AP1S1 – AP-1 complex subunit sigma-1A, Homo sapiens [P61966] (entries 1 to 277 of 555)

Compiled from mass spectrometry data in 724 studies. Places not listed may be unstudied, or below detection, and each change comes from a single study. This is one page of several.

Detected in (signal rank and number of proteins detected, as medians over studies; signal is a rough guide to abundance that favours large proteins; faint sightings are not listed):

  patient-derived tumoroids | #990 of 6600 (1 study)
  MDA-MB-415 cells | #870 of 4000 (1 study)
  KM12 cells | #1100 of 6700 (1 study)
  prostate cancer organoids | #1200 of 7100 (1 study)
  jejunal enterocytes | #1300 of 6200 (1 study)
  jejunal enteroids | #1400 of 6700 (1 study)
  skin organoid epidermis | #1400 of 7100 (1 study)
  NCI-H1975 cells | #1500 of 7900 (1 study)
  intestinal organoid monolayers (Homo sapiens with microbial community) | #1400 of 6300 (1 study)
  articular chondrocytes | #1500 of 7200 (1 study)
  jejunal mucosa | #1400 of 6400 (1 study)
  colon goblet cells | #1500 of 6800 (1 study)
  BT-20 cells | #1400 of 6000 (2 studies, 820 to 2000)
  HCT-15 cells | #1300 of 5400 (1 study)
  stratum corneum | #1100 of 3500 (1 study)
  H460 cells | #1500 of 6500 (1 study)
  LP-1 cells | #1700 of 8100 (1 study)
  trophectoderm-like cells | #1800 of 8600 (1 study)
  CD4+ CAR-T cells | #1400 of 5100 (1 study)
  NCI-H660 cells | #1900 of 9500 (1 study)
  MCF-7 cells | #1300 of 4700 (29 studies, middle half 1100 to 2000)
  H1299 cells | #1700 of 7300 (3 studies, 1500 to 2100)
  NCI-H2030 cells | #1500 of 5600 (2 studies, 1400 to 1700)
  aortic endothelial cells | #1900 of 8600 (1 study)
  blood outgrowth endothelial cells | #1900 of 8300 (1 study)
  BLM cells | #1900 of 7700 (1 study)
  A2780 cells | #1800 of 7300 (3 studies, 1800 to 2200)
  T47D cells | #1500 of 4800 (7 studies, 1100 to 2600)
  foreskin fibroblasts | #1500 of 4800 (1 study)
  OPM-2 cells | #1900 of 8100 (1 study)
  2-cell embryo | #1700 of 6100 (1 study)
  temporal cortex | #1500 of 4800 (2 studies)
  A431 cells | #2000 of 7900 (3 studies, 1700 to 5100)
  iPSC-derived midbrain dopaminergic neurons | #1800 of 6800 (2 studies, 1400 to 2200)
  oocytes | #970 of 1900 (1 study)
  BT-474 cells | #1700 of 5800 (4 studies, 1000 to 2200)
  U-87 MG cells | #1900 of 7400 (3 studies, 1300 to 3400)
  brain endothelial cells | #2100 of 8500 (1 study)
  lung endothelial cells | #2100 of 8500 (1 study)
  OE19 cells | #1300 of 3200 (1 study)
  LNCaP cells | #1800 of 6300 (5 studies, 1200 to 2500)
  BEAS-2B cells | #1100 of 2500 (1 study)
  lymphoma cell lines | #2200 of 9100 (1 study)
  liver endothelial cells | #2100 of 8400 (1 study)
  kidney endothelial cells | #2100 of 8500 (1 study)
  cancer-associated fibroblasts | #1900 of 6700 (2 studies, 1700 to 2100)
  T-REx-293 cells | #2200 of 8900 (1 study)
  cardiac endothelial cells | #2200 of 8400 (1 study)
  lung tumor | #1900 of 6600 (3 studies, 1500 to 2500)
  BE(2)-C cells | #2100 of 7400 (1 study)
  H441 cells | #2100 of 7700 (2 studies, 1700 to 2500)
  cancer cell lines | #2000 of 6600 (1 study)
  EA.hy926 cells | #2200 of 7900 (2 studies, 1500 to 2800)
  germinal vesicle oocytes | #1900 of 6000 (1 study)
  semen | #1000 of 1800 (1 study)
  epidermis | #1100 of 2100 (2 studies, 940 to 1300)
  HT-29 cells | #2100 of 7500 (5 studies, 1200 to 4900)
  SK-MEL-147 cells | #2200 of 8000 (1 study)
  cerebral cortex | #1700 of 4600 (4 studies, 560 to 3300)
  dermal fibroblasts | #2000 of 6100 (4 studies, 1200 to 2700)
  mammary xenograft tumor (Homo sapiens with Mus musculus) | #2300 of 8100 (1 study)
  exocrine pancreas | #1900 of 5800 (2 studies, 1200 to 2600)
  prostate | #1700 of 4700 (2 studies, 1100 to 2400)
  frontal cortex | #1900 of 5500 (2 studies, 1200 to 2700)
  SK-N-BE(2)-C cells | #1800 of 4700 (1 study)
  skin tumor | #2100 of 6500 (1 study)
  Capan-2 cells | #1800 of 4900 (1 study)
  kidney cortex | #1800 of 4600 (2 studies, 1500 to 2000)
  placenta barrier model | #2200 of 7000 (1 study)
  limbal epithelial stem cells | #1700 of 4100 (1 study)
  OKF6/TERT1 cells | #1700 of 4100 (1 study)
  AC16 cells | #2100 of 6500 (2 studies, 1700 to 2500)
  NCI-H292 cells | #1200 of 2000 (1 study)
  SK-BR-3 cells | #2000 of 5600 (3 studies, 1500 to 3200)
  cholangiocytes | #2300 of 7500 (1 study)
  MOLM-13 cells | #2000 of 5800 (2 studies, 1600 to 2400)
  urothelial tumoroids | #1700 of 3800 (1 study)
  kidney tubulointerstitium | #2200 of 6800 (1 study)
  NIH:OVCAR-3 cells | #1900 of 4900 (1 study)
  colon organoids | #2300 of 7500 (1 study)
  RERF-LC-KJ cells | #1500 of 3300 (1 study)
  umbilical vein endothelial cells | #2100 of 5900 (3 studies, 2000 to 2500)
  tear fluid | #1500 of 3100 (4 studies, 1400 to 2000)
  Purkinje cells | #1600 of 3400 (1 study)
  HepG2 cells | #2200 of 6400 (18 studies, middle half 2000 to 2900)
  bile duct | #1900 of 4600 (1 study)
  Huh7 cells | #2400 of 7400 (9 studies, middle half 2200 to 2600)
  HT-1080 cells | #2000 of 5000 (5 studies, 1800 to 3900)
  SW1990 cells | #2300 of 7000 (1 study)
  HPNE cells | #2000 of 4900 (1 study)
  esophagus | #1900 of 4600 (4 studies, 250 to 2700)
  HPAF-II cells | #2000 of 4900 (1 study)
  primary hepatocytes | #2100 of 5400 (2 studies, 2000 to 2200)
  blood platelets | #1200 of 1900 (3 studies, 1200 to 1300)
  anterior lens capsule | #2100 of 5500 (1 study)
  placenta | #1400 of 2500 (1 study)
  pancreatic islets | #2200 of 5800 (2 studies, 1300 to 3100)
  OVCAR-3 cells | #2700 of 8700 (2 studies, 2400 to 2900)
  OE33 cells | #2100 of 5500 (1 study)
  breast tumor | #1900 of 4100 (5 studies, 1600 to 2700)
  OVSAHO cells | #2100 of 5000 (1 study)
  podocytes | #1600 of 2900 (1 study)
  A375R cells | #2200 of 5600 (1 study)
  HMy2.C1R cells | #2600 of 7700 (1 study)
  urothelial tumor cells | #1800 of 3700 (1 study)
  HCC1937 cells | #1900 of 4100 (1 study)
  brain | #2000 of 4700 (3 studies, 1400 to 2800)
  epidermis of skin equivalent | #1800 of 3700 (1 study)
  DLD-1 cells | #2200 of 5600 (6 studies, 1600 to 2800)
  teratoma | #1700 of 3400 (1 study)
  U2OS cells | #2400 of 6500 (14 studies, middle half 1800 to 3100)
  OVCAR-8 cells | #2300 of 6000 (3 studies, 1400 to 3600)
  endothelial colony forming cells | #2700 of 8300 (1 study)
  CD8+ T cells | #1600 of 2900 (1 study)
  Caco-2 cells | #2200 of 5200 (5 studies, 1400 to 2800)
  HMEC-1 cells | #1700 of 3300 (1 study)
  kidney | #1900 of 3900 (3 studies, 1700 to 2300)
  prostate cancer cells | #2800 of 8400 (2 studies, 1600 to 3900)
  WaGa cells (Homo sapiens with Merkel cell polyomavirus) | #2000 of 4200 (1 study)
  CaOV3 cells | #2200 of 5000 (1 study)
  transplanted colon organoids | #2100 of 4700 (1 study)
  MOLT-4 cells | #2400 of 6100 (1 study)
  LS174T cells | #2100 of 4700 (2 studies, 2000 to 2100)
  MV4-11 cells | #2600 of 7000 (4 studies, 1900 to 3700)
  OV81.2 cells | #2600 of 7200 (1 study)
  colorectal tumor | #2800 of 8000 (2 studies, 2700 to 2900)
  skeletal muscle myotubes | #1800 of 3600 (1 study)
  Ramos cells | #2300 of 5500 (4 studies, 1600 to 3900)
  cerebral organoids | #2600 of 7200 (4 studies, 2300 to 4700)
  OECM-1 cells | #2500 of 6700 (1 study)
  HMC3 cells | #2800 of 8100 (2 studies, 2500 to 3100)
  LPS141 cells | #2500 of 6600 (1 study)
  adrenal gland | #2600 of 6900 (2 studies, 2100 to 3100)
  SH-SY5Y cells | #2700 of 7500 (10 studies, middle half 2300 to 3400)
  keratinocytes | #2000 of 4000 (5 studies, 920 to 3000)
  LN-18 cells | #1500 of 2300 (1 study)
  HepaRG cells | #1500 of 2400 (1 study)
  iPSC-derived dopaminergic neurons | #2900 of 8800 (1 study)
  iPSC-derived endothelial cells | #2600 of 6700 (1 study)
  colorectal adenoma | #2300 of 5200 (2 studies, 2000 to 2500)
  Kasumi-1 cells | #2100 of 4300 (2 studies, 1900 to 2200)
  bone marrow mesenchymal stem cells | #2000 of 4000 (3 studies, 930 to 3600)
  meibomian gland carcinoma cells | #1900 of 3800 (1 study)
  HUVEC | #2600 of 6500 (5 studies, 2100 to 3000)
  EBC-1 cells | #2700 of 7100 (1 study)
  iPSC-derived neurons | #2600 of 6900 (3 studies, 1900 to 3500)
  LS180 cells | #3300 of 11000 (1 study)
  pancreatic neuroendocrine neoplasm | #2600 of 7000 (1 study)
  pancreatic duct-like organoids | #2100 of 4200 (1 study)
  lentoid bodies | #3000 of 8700 (1 study)
  HBEC3-KT cells | #2200 of 4600 (1 study)
  granulosa cells | #2100 of 4600 (2 studies, 2000 to 2200)
  cortical plate | #1600 of 2600 (1 study)
  KURAMOCHI cells | #2300 of 5100 (1 study)
  VL-17A cells | #2500 of 6100 (1 study)
  22Rv1 cells | #2400 of 5600 (6 studies, 1300 to 2900)
  LS1034 cells | #2800 of 7900 (1 study)
  amniotic fluid cells | #1700 of 2700 (1 study)
  organotypic epidermis | #2600 of 6700 (1 study)
  iPSC-derived cortical neurons | #2400 of 5500 (2 studies, 1800 to 3000)
  U251 cells | #2400 of 5400 (3 studies, 1400 to 3400)
  fibroblasts | #2700 of 6800 (5 studies, 1900 to 4600)
  mobilized peripheral blood CD34+ cells | #3000 of 8300 (1 study)
  Jurkat cells | #2600 of 6500 (11 studies, middle half 2200 to 3400)
  LNCaP AI cells | #2700 of 6700 (1 study)
  ChiPS4 cells | #2000 of 3900 (1 study)
  CD8+ CAR-T cells | #2600 of 6400 (1 study)
  hematopoietic stem cells | #1900 of 3500 (1 study)
  kidney organoids | #2100 of 4200 (1 study)
  Caco-2 cells (Homo sapiens with Severe acute respiratory syndrome coronavirus 2) | #2600 of 6300 (2 studies, 2300 to 2900)
  dentate gyrus | #2300 of 4900 (1 study)
  A549 cells | #2800 of 7100 (20 studies, middle half 2000 to 3300)
  MIA PaCa-2 cells | #2500 of 5600 (8 studies, middle half 2000 to 3100)
  skin fibroblasts | #2400 of 5100 (4 studies, 2000 to 3100)
  T cells | #2200 of 4400 (5 studies, 1400 to 2600)
  leukemic stem/progenitor cells | #2900 of 7800 (1 study)
  DU145 cells | #2600 of 6000 (1 study)
  GAMG cells | #2800 of 7000 (2 studies, 1400 to 4100)
  MDA-MB-468 cells | #2500 of 5600 (5 studies, 1800 to 4600)
  substantia nigra | #2400 of 5000 (2 studies, 1800 to 2900)
  A549 cells (Homo sapiens with Human adenovirus C serotype 5) | #2500 of 5600 (1 study)
  cardiac fibroblasts | #2100 of 3900 (1 study)
  NCI-H23 cells | #2600 of 6100 (2 studies, 2500 to 2800)
  PNT1A cells | #2400 of 5300 (1 study)
  brain microvascular endothelial cells | #2300 of 4900 (5 studies, 2300 to 2700)
  monocyte-derived macrophages | #2500 of 5700 (4 studies, 2100 to 3500)
  HepAD38 cells | #2200 of 4400 (1 study)
  MCF10A cells | #2900 of 7200 (5 studies, 2700 to 3600)
  colon cancer cells | #2700 of 6100 (1 study)
  frontal lobe | #1800 of 2900 (1 study)
  H4 neuroglioma cells | #2000 of 3500 (1 study)
  Caki-1 cells | #2000 of 3400 (1 study)
  NCI-H1568 cells | #2900 of 7200 (1 study)
  osteoblasts | #2900 of 7100 (1 study)
  white matter | #2400 of 4700 (2 studies, 680 to 4000)
  NCI-H1650 cells | #2000 of 3300 (1 study)
  colon | #2300 of 4400 (4 studies, 1500 to 3200)
  HUVEC-CS cells | #2600 of 5900 (1 study)
  TT cells | #3100 of 8100 (1 study)
  SW1463 cells | #3200 of 8600 (1 study)
  MelJuSo cells | #2800 of 6700 (1 study)
  myotubes | #2400 of 4800 (1 study)
  liver | #2400 of 4800 (15 studies, middle half 1900 to 2600)
  A-498 cells | #2500 of 5300 (2 studies, 2000 to 3100)
  oral squamous cell carcinoma | #2300 of 4600 (1 study)
  SW48 cells | #2000 of 3400 (1 study)
  A375 cells | #2700 of 6200 (10 studies, middle half 2500 to 3600)
  small airway | #1800 of 2600 (1 study)
  dermal microvascular endothelial cells | #2900 of 6700 (2 studies, 2300 to 3400)
  skin | #2400 of 4700 (5 studies, 1000 to 3300)
  AGS cells | #2500 of 5300 (3 studies, 2300 to 2900)
  Huh7 cells (Homo sapiens with MERS coronavirus) | #2900 of 6900 (1 study)
  pancreatic cancer cells | #2900 of 7000 (2 studies, 1700 to 4200)
  sperm | #2500 of 5000 (4 studies, 1400 to 3500)
  KM12SM cells | #2900 of 6700 (1 study)
  HEK293 Flp-In cells | #3200 of 8400 (1 study)
  ABC-1 cells | #2000 of 3300 (1 study)
  hepatocyte-like cells | #2000 of 3300 (1 study)
  enteroids | #2800 of 6300 (1 study)
  chronic lymphocytic leukemia cells | #2200 of 4000 (2 studies, 2000 to 2500)
  pancreatic tumor | #3200 of 8200 (2 studies, 2000 to 4400)
  exocrine pancreas parenchyma | #2700 of 5900 (1 study)
  perirhinal cortex | #2500 of 4900 (1 study)
  bone marrow mesenchymal progenitor cells | #2100 of 3500 (1 study)
  RKO cells | #3000 of 7000 (3 studies, 2100 to 4000)
  ovarian tumor | #3100 of 7300 (3 studies, 2900 to 4600)
  MKL-1 cells (Homo sapiens with Merkel cell polyomavirus) | #2300 of 3900 (1 study)
  circulating osteoprogenitor cells | #1900 of 2900 (1 study)
  honeycomb cyst airway | #2100 of 3500 (1 study)
  ACHN cells | #2100 of 3400 (1 study)
  craniopharyngioma | #2200 of 3600 (1 study)
  platelets | #2200 of 3800 (2 studies, 2000 to 2400)
  bone marrow stromal stem cells | #2200 of 3700 (1 study)
  glioblastoma cells | #3100 of 7200 (3 studies, 2800 to 3500)
  mesenchymal stem cells | #2400 of 4500 (2 studies, 1200 to 3700)
  lung | #3100 of 7300 (4 studies, 2500 to 3700)
  HFF-1 cells | #2700 of 5400 (3 studies, 1900 to 3200)
  induced neurons | #3400 of 8700 (2 studies, 2600 to 4200)
  pancreatic tumor epithelium | #2100 of 3200 (1 study)
  colorectal cancer organoids | #2900 of 6300 (2 studies, 1900 to 4000)
  coronary artery smooth muscle cells | #2200 of 3400 (1 study)
  KM12C cells | #3000 of 6800 (1 study)
  choroid plexus organoids | #2900 of 6300 (1 study)
  microglia | #3200 of 7200 (1 study)
  BJ-5ta cells | #3000 of 6400 (1 study)
  DKFZ-BT66 cells | #2800 of 5700 (1 study)
  high-grade glioma | #2500 of 4600 (1 study)
  HEK293T cells | #3000 of 6400 (17 studies, middle half 2500 to 3400)
  SK-HEP-1 cells | #2300 of 3600 (1 study)
  iPSC-derived macrophages | #3000 of 6400 (2 studies, 1500 to 4600)
  brain organoids (Homo sapiens with Oropouche virus) | #2700 of 5200 (1 study)
  1321N1 cells | #3900 of 11000 (1 study)
  olfactory neuroepithelial cells | #2000 of 2900 (1 study)
  KM12L4a cells | #2800 of 5600 (1 study)
  Merkel cell carcinoma xenograft tumor (Homo sapiens with Mus musculus) | #3900 of 11000 (1 study)
  A1847 cells | #2500 of 4400 (1 study)
  EGI-1 cells | #2900 of 5800 (1 study)
  Hep3B2.1-7 cells | #3100 of 6600 (1 study)
  pancreatic stellate cells | #2500 of 4200 (1 study)
  skull | #2200 of 3300 (1 study)
  CD4+ T cells | #3400 of 7700 (2 studies, 2800 to 3900)
  bone marrow mesenchymal stromal cells | #2700 of 4800 (2 studies, 2000 to 3400)
  fibroblasts (Homo sapiens with Human betaherpesvirus 5) | #3200 of 6900 (1 study)
  cultured cancer cells | #3500 of 8300 (1 study)
  Tig120 fibroblasts | #2300 of 3500 (1 study)
  premotor cortex | #2300 of 3700 (1 study)
  RPTEC/TERT1 cells | #2400 of 4000 (1 study)
  kidney tubular epithelial cells | #3700 of 9200 (1 study)
  SK-OV-3 cells | #2700 of 4900 (1 study)
  MUTZ-3 cells | #2500 of 4200 (1 study)
  PC-3 cells | #3200 of 6900 (7 studies, 1800 to 4500)
  A549 cells (Homo sapiens with Influenza A virus) | #3600 of 8600 (3 studies, 2400 to 3700)
  HAP1 cells | #3300 of 7100 (9 studies, middle half 3200 to 4300)
  IGROV1 cells | #2800 of 5200 (1 study)
  HFF-1 cells (Homo sapiens with Human betaherpesvirus 5) | #2800 of 5100 (1 study)
  VCaP cells | #3100 of 6300 (2 studies, 2900 to 3300)
  ES-2 cells | #2700 of 4800 (1 study)